Title: Cortisone

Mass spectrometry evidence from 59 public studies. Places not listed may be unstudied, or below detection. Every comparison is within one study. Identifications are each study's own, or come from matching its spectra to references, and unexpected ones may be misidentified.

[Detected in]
blood plasma (Homo sapiens) [21 studies]
urine (Homo sapiens) [7 studies]
blood serum (Homo sapiens) [6 studies]
cerebrospinal fluid (Homo sapiens) [2 studies]
liver (Mus musculus) [2 studies]
blood plasma (Rattus norvegicus) [2 studies]
blood serum (Bos taurus) [1 study]
colon (Homo sapiens) [1 study]
pancreas (Homo sapiens) [1 study]
skin (Homo sapiens) [1 study]
pancreatic cyst fluid (Homo sapiens) [1 study]
blood serum (Homo sapiens with Plasmodium falciparum) [1 study]
blood (Homo sapiens) [1 study]
thyroid (Homo sapiens) [1 study]
amniotic fluid (Homo sapiens) [1 study]
esophagus (Homo sapiens) [1 study]
feces (Homo sapiens) [1 study]
vitreous humor (Homo sapiens) [1 study]
clear cell renal cell carcinoma (Homo sapiens) [1 study]
kidney (Homo sapiens) [1 study]
blood plasma (Macaca mulatta) [1 study]
blood plasma (Mus musculus) [1 study]
cecal contents (Mus musculus) [1 study]
cecal contents (Mus musculus with Bacteroides thetaiotaomicron with Collinsella aerofaciens with Eubacterium rectale with Parabacteroides distasonis with Edwardsiella tarda) [1 study]
cecal contents (Mus musculus with Bacteroides thetaiotaomicron with Collinsella aerofaciens with Eubacterium rectale with Parabacteroides distasonis with Edwardsiella tarda with Clostridium sporogenes) [1 study]
cecal contents (Mus musculus with Bacteroides thetaiotaomicron) [1 study]
cecal contents (Mus musculus with Clostridium sporogenes) [1 study]
feces (Mus musculus) [1 study]
feces (Mus musculus with Bacteroides thetaiotaomicron with Collinsella aerofaciens with Eubacterium rectale with Parabacteroides distasonis with Edwardsiella tarda) [1 study]
feces (Mus musculus with Bacteroides thetaiotaomicron with Collinsella aerofaciens with Eubacterium rectale with Parabacteroides distasonis with Edwardsiella tarda with Clostridium sporogenes) [1 study]
feces (Mus musculus with Bacteroides thetaiotaomicron) [1 study]
feces (Mus musculus with Clostridium sporogenes) [1 study]
blood serum (Mus musculus) [1 study]
blood serum (Mus musculus with Bacteroides thetaiotaomicron with Collinsella aerofaciens with Eubacterium rectale with Parabacteroides distasonis with Edwardsiella tarda) [1 study]
blood serum (Mus musculus with Bacteroides thetaiotaomicron with Collinsella aerofaciens with Eubacterium rectale with Parabacteroides distasonis with Edwardsiella tarda with Clostridium sporogenes) [1 study]
urine (Mus musculus with Bacteroides thetaiotaomicron with Collinsella aerofaciens with Eubacterium rectale with Parabacteroides distasonis with Edwardsiella tarda) [1 study]
urine (Mus musculus with Bacteroides thetaiotaomicron with Collinsella aerofaciens with Eubacterium rectale with Parabacteroides distasonis with Edwardsiella tarda with Clostridium sporogenes) [1 study]
urine (Mus musculus with Bacteroides thetaiotaomicron) [1 study]
urine (Mus musculus with Clostridium sporogenes) [1 study]
quadriceps muscle (Mus musculus) [1 study]
rumen fluid (Ovis aries) [1 study]
blood (Papio) [1 study]
liver (Rattus norvegicus) [1 study]
placenta (Rattus norvegicus) [1 study]
fetal liver (Rattus norvegicus) [1 study]
fetal brain (Rattus norvegicus) [1 study]
adrenal gland (Rattus norvegicus) [1 study]
cerebral cortex (Rattus norvegicus) [1 study]
coastal seawater (microbial community) [1 study]
feces (microbial community with Homo sapiens) [1 study]

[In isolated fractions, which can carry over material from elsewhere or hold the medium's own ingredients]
HEC-1-A cells, culture medium (Streptococcus pyogenes with Homo sapiens) [1 study]

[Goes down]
saline placebo infusion 4 h vs before infusion [blood plasma of healthy adults with overweight or obesity]: 1.6× (n=10)
10 mg/kg ZL006 vs vehicle, in the post-stroke depression model [brain cortex of rats]: 3× (n=6)
Crohn's disease vs healthy controls [human feces]: 2.4× (n=27)
p38 gamma knockdown vs scrambled control [human MDA-MB-231 breast cancer cells]: 1.8× (n=10)